Anti-HA pull-down of HA-tagged Gid4 from unstressed Candida albicans cells compared with an untagged control strain

Gid4 is one of the interchangeable substrate receptors of the GID (glucose-induced degradation deficient) E3 ubiquitin ligase, a multisubunit complex that in budding yeast ubiquitylates gluconeogenic enzymes when cells switch to glucose. Here, HA-tagged Gid4 was immunoprecipitated from Candida albicans cells before copper stress, and the co-purifying proteins were compared with an anti-HA pull-down from a strain lacking the tag. Proteins enriched over the control are candidate Gid4 partners or substrates.

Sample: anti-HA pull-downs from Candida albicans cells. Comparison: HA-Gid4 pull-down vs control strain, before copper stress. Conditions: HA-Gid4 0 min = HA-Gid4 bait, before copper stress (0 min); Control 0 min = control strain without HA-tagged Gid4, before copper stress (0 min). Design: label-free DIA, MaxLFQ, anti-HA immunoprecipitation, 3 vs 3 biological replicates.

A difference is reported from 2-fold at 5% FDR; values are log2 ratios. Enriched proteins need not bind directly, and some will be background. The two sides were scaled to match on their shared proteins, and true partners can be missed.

Of 3792 proteins compared, 12 were enriched.

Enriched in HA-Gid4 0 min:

| gene name | description | log2 fold change | q |
| --- | --- | --- | --- |
| FYV10 | Protein FYV10 | +9.1 | 3e-07 |
| VID30(GID1) |  | +8.6 | 3e-07 |
| Ca22chr1A_C |  | +8.6 | 3e-07 |
| GID7 |  | +8.5 | 3e-07 |
| GID8 |  | +8.2 | 2e-06 |
| CAT2 | Carnitine O-acetyltransferase, mitochondrial | +7.5 | 5e-07 |
| PCK1 | Phosphoenolpyruvate carboxykinase (ATP) | +2.4 | 0.01 |
| ASR2 | Asr2p | +1.5 | 0.003 |
| CAALFM_CR09140CA | Meiotic sister chromatid recombination protein 1 | +1.5 | 0.003 |
| DOT5 | thioredoxin-dependent peroxiredoxin | +1.3 | 0.03 |
| HSP21 | Small heat shock protein 21 | +1.2 | 0.02 |
| CAALFM_C303210WA | Uncharacterized protein | +1.1 | 0.01 |

The core GID subunits FYV10 (Gid9), VID30 (Gid1), GID7 and GID8 co-purify with Gid4 at several hundred-fold enrichment, consistent with Gid4 assembling into the full complex. Phosphoenolpyruvate carboxykinase PCK1, a classic GID substrate in budding yeast, is also enriched, as is the carnitine acetyltransferase CAT2.